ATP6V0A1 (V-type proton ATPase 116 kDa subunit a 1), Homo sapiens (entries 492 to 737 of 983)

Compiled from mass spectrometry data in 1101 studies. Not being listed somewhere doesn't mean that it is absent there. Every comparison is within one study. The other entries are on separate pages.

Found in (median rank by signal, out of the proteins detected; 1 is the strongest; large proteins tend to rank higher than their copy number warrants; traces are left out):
HepAD38 cells  rank 2300 of 4400 (1 study)
MM6 cells  rank 2700 of 5900 (1 study)
KURAMOCHI cells  rank 2500 of 5100 (1 study)
acute myeloid leukemia cells  rank 2300 of 4300 (1 study)
LX-2 cells  rank 3000 of 7300 (2 studies, 2700 to 3300)
MM.1S cells  rank 2600 of 5600 (8 studies, middle half 2000 to 2900)
LPS141 cells  rank 2800 of 6600 (1 study)
A549-ACE2 cells  rank 2600 of 5700 (3 studies, 2400 to 2700)
pancreatic stellate cells  rank 2300 of 4200 (1 study)
peripheral blood leukemia cells  rank 2600 of 5600 (3 studies, 2100 to 2700)
RCC4 cells  rank 2800 of 6300 (1 study)
SaOS-2 cells  rank 2900 of 7000 (1 study)
heart left ventricle  rank 2900 of 6800 (2 studies, 2700 to 3100)
bone marrow mesenchymal progenitor cells  rank 2100 of 3500 (1 study)
skin fibroblasts  rank 2400 of 4500 (6 studies, 840 to 5300)
IMR-32 cells  rank 2000 of 3200 (1 study)
adipose tissue mast cells  rank 1900 of 3000 (1 study)
MDA-MB-231-LM2 cells  rank 2600 of 5600 (1 study)
SKM-1 cells  rank 2700 of 6000 (1 study)
primary hepatocytes  rank 2600 of 5400 (2 studies, 2300 to 2900)
cancer cell lines  rank 3000 of 6900 (2 studies, 2600 to 3300)
soleus muscle  rank 2700 of 5800 (1 study)
H4 cells  rank 2600 of 5100 (1 study)
CaOV3 cells  rank 2500 of 5000 (1 study)
BLM cells  rank 3100 of 7700 (1 study)
A549-ACE2 cells (Homo sapiens with Severe acute respiratory syndrome coronavirus 2)  rank 2700 of 5700 (3 studies, 2400 to 2900)
iPSC-derived cardiomyocyte differentiation culture  rank 2400 of 4400 (1 study)
DAOY cells  rank 3000 of 7000 (1 study)
MDA-MB-468 cells  rank 2800 of 6200 (4 studies, 2200 to 4100)
endothelial cells  rank 2400 of 4300 (1 study)
Jurkat cells  rank 3100 of 7100 (10 studies, middle half 2500 to 4400)
GSC456 glioblastoma stem cells  rank 3000 of 7000 (1 study)
femoral artery  rank 2200 of 3600 (1 study)
liver  rank 2600 of 5000 (12 studies, middle half 2200 to 2800)
interventricular septum  rank 2700 of 5400 (1 study)
HSC-6 cells  rank 2100 of 3200 (1 study)
mature monocyte-derived dendritic cells (Homo sapiens with human herpesvirus 1)  rank 2200 of 3800 (1 study)
LP-1 cells  rank 3300 of 8100 (1 study)
colon mucosa  rank 2500 of 4600 (2 studies, 2000 to 3000)
N/TERT keratinocytes  rank 2500 of 4700 (1 study)
heart  rank 2200 of 3600 (2 studies, 1400 to 3000)
UT-7 cells  rank 2800 of 5900 (1 study)
ovarian tumor  rank 3100 of 7300 (3 studies, 2500 to 4700)
fibroblasts (Homo sapiens with human cytomegalovirus)  rank 3000 of 6600 (1 study)
T2 cells  rank 2500 of 4700 (1 study)
diffuse intrinsic pontine glioma cells  rank 2400 of 4100 (1 study)
mature monocyte-derived dendritic cells  rank 2300 of 3800 (1 study)
RPE1 cells  rank 2600 of 5100 (2 studies, 2200 to 3100)
left ventricle  rank 2900 of 6200 (3 studies, 1900 to 3000)
A549 cells (Homo sapiens with Influenza B virus)  rank 2700 of 5300 (1 study)
skin-derived mast cells  rank 2400 of 4100 (1 study)
A375 cells  rank 2900 of 6100 (11 studies, middle half 2500 to 3100)
JeKo-1 cells  rank 2800 of 5500 (1 study)
colon  rank 2500 of 4400 (5 studies, 910 to 3000)
SUM159PT cells  rank 2800 of 5600 (5 studies, 2100 to 3300)
HBEC3-KT cells  rank 2600 of 4600 (1 study)
LUHMES cells  rank 2600 of 4700 (2 studies, 2000 to 3200)
SCC-25 cells  rank 2200 of 3300 (1 study)
NBL-S cells  rank 2400 of 3900 (1 study)
cancer-associated fibroblasts  rank 3100 of 6700 (2 studies, 2500 to 3700)
Burkitt lymphoma tumor  rank 2700 of 4900 (1 study)
SKOV3-IP1 cells  rank 3000 of 6300 (1 study)
MV4-11 cells  rank 3200 of 7000 (4 studies, 1900 to 4600)
MOLM-13 cells  rank 2900 of 5800 (3 studies, 2500 to 3400)
neuroblastoma cells  rank 2400 of 3800 (1 study)
left atrium  rank 2800 of 5300 (1 study)
KM12SM cells  rank 3200 of 6700 (1 study)
1BR3-hTERT cells  rank 3300 of 7400 (1 study)
pericytes  rank 3100 of 6500 (1 study)
AML cells  rank 3000 of 5800 (2 studies, 2000 to 3900)
SK-BR-3 cells  rank 2900 of 5700 (2 studies, 2300 to 3500)
DKFZ-BT40 cells  rank 2900 of 5600 (1 study)
umbilical vein endothelial cells  rank 3000 of 5900 (3 studies, 1600 to 3500)
SiHa cells (Homo sapiens with Human papillomavirus type 16)  rank 2500 of 3900 (1 study)
AC16 cells  rank 3200 of 6500 (2 studies, 3100 to 3200)
MO3.13 cells  rank 2200 of 3200 (1 study)
intracellular in epithelial cells (Pseudomonas aeruginosa with Homo sapiens)  rank 2600 of 4200 (1 study)
articular chondrocytes  rank 3400 of 7200 (1 study)
CuFi-5 cells  rank 2400 of 3700 (1 study)
aortic smooth muscle cells  rank 2900 of 5300 (1 study)
KGN cells  rank 2700 of 4600 (2 studies, 2500 to 2900)
monocyte-derived mature dendritic cells  rank 2500 of 3900 (1 study)
QH cells  rank 2400 of 3500 (1 study)
mature monocyte-derived dendritic cells (Homo sapiens with human herpesvirus 2)  rank 2500 of 3800 (1 study)
NCI-H1975 cells  rank 3000 of 5500 (2 studies, 1300 to 4600)
neural progenitor cells  rank 3400 of 7300 (3 studies, 2200 to 3900)
AGS cells  rank 2900 of 5300 (3 studies, 2800 to 3500)
MUTZ-3 cells  rank 2600 of 4200 (1 study)
honeycomb cyst airway  rank 2400 of 3500 (1 study)
NB4 cells  rank 2800 of 4900 (2 studies, 2200 to 3500)
ME-1 cells  rank 3100 of 5800 (1 study)
pericytes (Homo sapiens with Severe acute respiratory syndrome coronavirus 2)  rank 3300 of 6500 (1 study)
KM12C cells  rank 3300 of 6800 (1 study)
OE33 cells  rank 2700 of 4600 (2 studies, 2400 to 3100)
HPAF-II cells  rank 2900 of 4900 (1 study)
H9 embryonic stem cells  rank 2800 of 4600 (1 study)
testis  rank 3100 of 5700 (1 study)
monocyte-derived mature dendritic cells (Homo sapiens with Human alphaherpesvirus 1)  rank 2600 of 3900 (1 study)
iPSC-derived myoblasts  rank 3100 of 5700 (1 study)
HaCaT cells (Homo sapiens with Human alphaherpesvirus 1)  rank 3100 of 5800 (1 study)
pericytes (Homo sapiens with Human immunodeficiency virus 1 with Severe acute respiratory syndrome coronavirus 2)  rank 3300 of 6500 (1 study)
LM3 cells  rank 3000 of 5300 (1 study)
ovarian carcinoma  rank 2700 of 4400 (1 study)
monocyte-derived mature dendritic cells (Homo sapiens with Human alphaherpesvirus 2)  rank 2600 of 3900 (1 study)
AML blasts  rank 3100 of 5800 (2 studies, 2800 to 3500)
SCC13 cells  rank 2700 of 4400 (1 study)
colorectal adenoma  rank 3000 of 5200 (2 studies, 2500 to 3500)
HEK293T cells (Homo sapiens with Severe acute respiratory syndrome coronavirus 2)  rank 3000 of 5200 (1 study)
SIG-M5 cells  rank 3200 of 5800 (1 study)
HEL92.1.7 cells  rank 3200 of 5800 (1 study)
bladder cancer cell lines  rank 3000 of 4900 (1 study)
Ramos cells  rank 3400 of 6600 (3 studies, 2200 to 3500)
C-28/I2 cells  rank 2600 of 3800 (1 study)
peripheral blood leukocytes  rank 2700 of 4100 (1 study)
tonsil  rank 3000 of 5000 (1 study)
HCT-15 cells  rank 3300 of 5900 (2 studies, 3000 to 3500)
SK-N-SH cells (Homo sapiens with Severe acute respiratory syndrome coronavirus 2)  rank 2900 of 4600 (1 study)
OECM-1 cells  rank 3500 of 6700 (1 study)
transplanted colon organoids  rank 3000 of 4700 (1 study)
jejunal mucosa  rank 3500 of 6400 (1 study)
BJ-5ta cells  rank 3500 of 6400 (1 study)
head and neck squamous cell carcinoma tumor  rank 4200 of 9200 (1 study)
SD-1 cells  rank 3400 of 5700 (1 study)
GP2d cells  rank 3500 of 6200 (1 study)
OVSAHO cells  rank 3200 of 5000 (1 study)
NALM-6 cells  rank 4100 of 8100 (1 study)
H1299 cells  rank 3900 of 7500 (2 studies, 3600 to 4300)
U2OS cells  rank 4200 of 8700 (3 studies, 3800 to 4400)
NCI-H929 cells  rank 4200 of 8500 (1 study)
NIH:OVCAR-3 cells  rank 3200 of 4900 (1 study)
tumor pericytes  rank 3500 of 5600 (1 study)
HFFF-TERT fibroblasts (Homo sapiens with Vaccinia virus)  rank 3900 of 6900 (2 studies, 3500 to 4200)
HPAC cells  rank 3700 of 6100 (1 study)
HFFF-TERT fibroblasts  rank 3900 of 6900 (2 studies, 3500 to 4300)
CD34+ hematopoietic stem/progenitor cells  rank 4000 of 7000 (1 study)
JJN-3 cells  rank 4400 of 8400 (1 study)
bone marrow plasma cells  rank 3800 of 5900 (1 study)
EOL-1 cells  rank 3700 of 5900 (1 study)
OCI-AML2 cells  rank 3800 of 6100 (1 study)
tumor  rank 3900 of 6200 (1 study)
KG-1 cells  rank 3800 of 6000 (1 study)
leukemic stem/progenitor cells  rank 4400 of 7800 (1 study)
SCaBER cells  rank 3700 of 5400 (1 study)
luminal progenitor cells  rank 3900 of 5800 (1 study)
KG-1a cells  rank 4200 of 6000 (1 study)
SK-MEL-147 cells  rank 4800 of 8000 (1 study)
mobilized peripheral blood CD34+ cells  rank 5500 of 8300 (1 study)
lymphoma cell lines  rank 5800 of 9100 (1 study)

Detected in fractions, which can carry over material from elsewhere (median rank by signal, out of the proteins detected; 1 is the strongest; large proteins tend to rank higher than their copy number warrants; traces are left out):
metastatic melanoma tissue, extracellular vesicles  rank 36 of 6000 (1 study)
prefrontal cortex, small extracellular vesicles  rank 21 of 510 (1 study)
cerebral cortex, synaptoneurosomes  rank 86 of 5400 (1 study)
brain, extracellular vesicles  rank 64 of 2400 (2 studies, 34 to 93)
white matter, extracellular vesicles  rank 79 of 3500 (1 study)
K562 cells, lysosomes  rank 85 of 3700 (1 study)
angular gyrus, Sarkosyl-soluble fraction  rank 92 of 4000 (1 study)
A549 cells, late endosomes (Homo sapiens with Influenza A virus)  rank 150 of 7200 (1 study)
HEK293T cells, lysosomes  rank 93 of 2700 (1 study)
prefrontal cortex, large extracellular vesicles  rank 62 of 1100 (1 study)
angular gyrus, sarkosyl-insoluble fraction  rank 180 of 7500 (1 study)
retinal pigment epithelium, mitochondria-enriched fraction  rank 140 of 4100 (1 study)
middle frontal gyrus, membranes  rank 88 of 1700 (1 study)
lung adenocarcinoma cell lines, membranes  rank 100 of 2200 (1 study)
cerebral cortex, sarkosyl-insoluble fraction  rank 110 of 1800 (1 study)
NBL-S cells, plasma membrane  rank 180 of 4800 (1 study)
NGP cells, plasma membrane  rank 200 of 5500 (1 study)
SK-N-BE(2)-C cells, plasma membrane  rank 230 of 4900 (1 study)
neuroblastoma xenograft, plasma membrane  rank 220 of 4300 (1 study)
NB-EBC1 cells, plasma membrane  rank 250 of 5000 (1 study)
retina, RIPA buffer extract  rank 250 of 4600 (1 study)
Kelly cells, plasma membrane  rank 220 of 3400 (1 study)
substantia nigra, synaptosomes  rank 120 of 1100 (1 study)
ARPE-19 cells, late endosomes  rank 190 of 2400 (1 study)
cerebral cortex, insoluble fraction  rank 150 of 1200 (1 study)
IMR-90 cells, lysosomes  rank 160 of 1300 (1 study)
SH-SY5Y cells, plasma membrane  rank 300 of 4600 (1 study)
NLF cells, plasma membrane  rank 310 of 4300 (1 study)
A549 cells, early endosomes (Homo sapiens with Influenza A virus)  rank 420 of 7400 (1 study)
frontal cortex, high-speed pellet  rank 160 of 1100 (1 study)
K562 cells, lysosomal insoluble fraction  rank 300 of 3600 (1 study)
iPSC-derived cortical neurons, insoluble fraction  rank 280 of 3200 (1 study)
cerebral cortex, microvessels  rank 420 of 6100 (1 study)
Caco-2 cells, membranes  rank 300 of 2600 (1 study)
parietal cortex, extracellular matrix  rank 140 of 590 (1 study)
T128 cells, cell surface  rank 320 of 2800 (1 study)
frontal cortex, extracellular matrix  rank 190 of 900 (1 study)
SK-N-AS cells, plasma membrane  rank 430 of 4400 (1 study)
myeloma cell lines, cell surface  rank 190 of 850 (1 study)
HEK293T cells, REEP5-positive ER membrane vesicles  rank 420 of 3700 (1 study)
HL-60 cells, SMA-resistant membranes  rank 260 of 1400 (1 study)
seminal plasma, extracellular vesicles  rank 330 of 2200 (1 study)
HEK293T cells, SEC61b-positive ER membrane vesicles  rank 290 of 1700 (1 study)
IMR-5 cells, plasma membrane  rank 470 of 4500 (1 study)
PNT2 cells, membranes  rank 390 of 3000 (1 study)
spinal cord, synaptoneurosomes  rank 530 of 5500 (1 study)
plasma cells, cell surface  rank 430 of 3500 (1 study)
foreskin fibroblasts, nucleus  rank 480 of 4500 (1 study)
RPMI 8226 cells, cell surface  rank 390 of 2900 (2 studies, 300 to 490)
brain, extracellular matrix  rank 260 of 1200 (1 study)
substantia nigra pars compacta, neuromelanin granules  rank 260 of 1200 (1 study)
HEK293T cells, microsomes  rank 630 of 6400 (1 study)
Brodmann area 39 cortex, sarkosyl-insoluble fraction  rank 270 of 1200 (1 study)
rhabdomyosarcoma cells, membranes  rank 530 of 4500 (1 study)
engineered vascular tissue, ECM-enriched extract (guanidine)  rank 700 of 7800 (1 study)
frontal cortex, aggregate-depleted supernatant  rank 320 of 1500 (1 study)
hippocampus, lysis buffer extract  rank 540 of 4300 (1 study)
ARH-77 cells, cell surface  rank 420 of 2500 (1 study)
HCT116 cells, membranes  rank 510 of 3800 (1 study)
SHEP21N cells, membranes  rank 480 of 3200 (1 study)
engineered vascular tissue, soluble extract  rank 760 of 8100 (1 study)
RPE1 cells, chromatin  rank 590 of 4600 (1 study)
fetal cortex cerebroids, insoluble extracellular matrix fraction  rank 440 of 2500 (1 study)
K562 cells, mitochondria  rank 500 of 3100 (1 study)
hippocampus, RIPA buffer extract  rank 570 of 4200 (1 study)
myoblasts, membranes  rank 500 of 3000 (1 study)
LAPC-4 cells, extracellular vesicles  rank 680 of 5600 (1 study)
Ewing sarcoma xenograft tumors, plasma membrane (Homo sapiens with Mus musculus)  rank 400 of 1800 (1 study)
HEK293T cells, extracellular vesicles  rank 450 of 2300 (4 studies, 420 to 750)
ARPE-19 cells, early endosomes  rank 480 of 2600 (1 study)
L363 cells, cell surface  rank 530 of 3000 (1 study)
adipocytes, mitochondria  rank 440 of 2000 (1 study)
cingulate gyrus, sarkosyl-insoluble fraction  rank 320 of 1100 (1 study)
lung, extracellular vesicles  rank 420 of 1800 (1 study)
iPSC-derived cardiac fibroblast matrix, decellularized extracellular matrix  rank 750 of 5700 (1 study)
brain white matter, myelin  rank 680 of 4600 (1 study)
brain, sarkosyl-insoluble fraction  rank 510 of 2500 (1 study)
HepG2 cells, mitochondria  rank 420 of 1700 (1 study)
dermal fibroblasts, extracellular matrix  rank 420 of 1400 (1 study)
K562 cells, mitochondria insoluble fraction  rank 590 of 2700 (1 study)
retina, lysis buffer extract  rank 780 of 4400 (1 study)
MRC-5 cells, membranes  rank 630 of 2800 (1 study)
Caco-2 cells, extracellular vesicles  rank 490 of 1700 (1 study)
MOLM-13 cells, mitochondria  rank 550 of 2100 (1 study)
MM.1S cells, cell surface  rank 680 of 2900 (1 study)
MIHA cells, extracellular vesicles  rank 540 of 1800 (1 study)
iPSC-derived astrocytes, extracellular vesicles (Homo sapiens with JC polyomavirus)  rank 760 of 3600 (1 study)
kidney tubulointerstitium, cellular fraction  rank 580 of 2000 (1 study)
HEK293 cells, exported nanoparticle-condensate complexes  rank 660 of 2500 (1 study)
SH-SY5Y cells, mitochondria  rank 720 of 3000 (1 study)
AMO-1 cells, cell surface  rank 700 of 2600 (3 studies, 640 to 890)
HEK293 cells, mitochondria  rank 1100 of 6900 (3 studies, 290 to 1600)
HEK293T cells, mitochondria  rank 740 of 2900 (1 study)
HEK293 cells, polysome fractions 9-10  rank 760 of 2900 (1 study)
iPSC-derived motor neurons, synaptosomes  rank 840 of 3300 (1 study)
iPSC-derived astrocytes, extracellular vesicles  rank 900 of 3600 (1 study)
IMR-90 cells, insoluble fraction  rank 1300 of 7300 (1 study)
HEK293F cells, microsomes  rank 980 of 3500 (1 study)